**Effect of combined trametinib and gefitinib pretreatment on BDNF-stimulated phosphorylation in TrkB-expressing human SH-SY5Y cells**

TrkB-expressing human SH-SY5Y neuroblastoma cells were pretreated with 0.25 µM trametinib plus 1.25 µM gefitinib, then stimulated with BDNF for 45 minutes. They were compared with BDNF-stimulated cells given no inhibitor. Trametinib blocks MEK1/2 upstream of ERK, and gefitinib inhibits the EGF receptor kinase.

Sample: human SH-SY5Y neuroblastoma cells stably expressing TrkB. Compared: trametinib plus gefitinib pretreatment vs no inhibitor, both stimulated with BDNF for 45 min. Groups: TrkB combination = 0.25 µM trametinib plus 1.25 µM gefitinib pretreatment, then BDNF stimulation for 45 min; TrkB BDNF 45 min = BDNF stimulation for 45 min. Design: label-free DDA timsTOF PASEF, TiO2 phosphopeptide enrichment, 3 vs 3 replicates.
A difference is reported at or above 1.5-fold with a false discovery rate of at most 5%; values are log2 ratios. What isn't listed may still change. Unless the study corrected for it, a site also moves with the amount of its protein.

Of 1967 phosphorylation sites compared, 1 was higher and 23 lower in “TrkB combination” than in “TrkB BDNF 45 min”.

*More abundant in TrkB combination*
gene_name	site	accession	protein	log2_fold_change	replicates_agreeing
RPS6KA3	S369	P51812	Ribosomal protein S6 kinase alpha-3	+1.6	3/3

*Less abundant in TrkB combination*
gene	site	protein_id	protein_name	log2_fold_change	replicates_agreeing
TPR	S2155	P12270	Nucleoprotein TPR	-4.0	3/3
NCBP1	T21	Q09161	Nuclear cap-binding protein subunit 1	-3.4	3/3
NCBP1	S22	Q09161	Nuclear cap-binding protein subunit 1	-3.2	3/3
GAB2	S543	Q9UQC2	GRB2-associated-binding protein 2	-2.9	3/3
ELOA	S137	Q14241	Elongin-A	-2.8	2/2
EIF4G1	S1231	Q04637	Eukaryotic translation initiation factor 4 gamma 1	-2.0	2/2
GATA3	S115	P23771	Trans-acting T-cell-specific transcription factor GATA-3	-1.9	3/3
STMN1	S25	P16949	Stathmin	-1.9	3/3
RPP30	S251	P78346	Ribonuclease P protein subunit p30	-1.9	3/3
EHBP1	S1058	Q8NDI1	EH domain-binding protein 1	-1.7	3/3
ZCCHC24	S65	Q8N2G6	Zinc finger CCHC domain-containing protein 24	-1.7	3/3
MKI67	S1131	P46013	Proliferation marker protein Ki-67	-1.5	3/3
SGTA	S305	O43765	Small glutamine-rich tetratricopeptide repeat-containing protein alpha	-1.4	3/3
PHIP	S1315	Q8WWQ0	PH-interacting protein	-1.3	3/3
C2orf49	S193	Q9BVC5	Ashwin	-1.2	3/3
STMN1	S16	P16949	Stathmin	-1.1	3/3
CAMK4	S341	Q16566	Calcium/calmodulin-dependent protein kinase type IV	-1.1	3/3
REPS1	S482	Q96D71	RalBP1-associated Eps domain-containing protein 1	-1.0	3/3
ATL1	S10	Q8WXF7	Atlastin-1	-0.9	3/3
PBRM1	S39	Q86U86	Protein polybromo-1	-0.9	3/3
CLASP1	S646	Q7Z460	CLIP-associating protein 1	-0.9	3/3
RBM34	S14	P42696	RNA-binding protein 34	-0.9	3/3
AHNAK	S93	Q09666	Neuroblast differentiation-associated protein AHNAK	-0.7	3/3

Nearly all changes are decreases. The strongest are TPR S2155, NCBP1 T21/S22, GAB2 S543 and ELOA S137, alongside STMN1, EIF4G1 S1231 and MKI67 sites. RPS6KA3 S369 rises.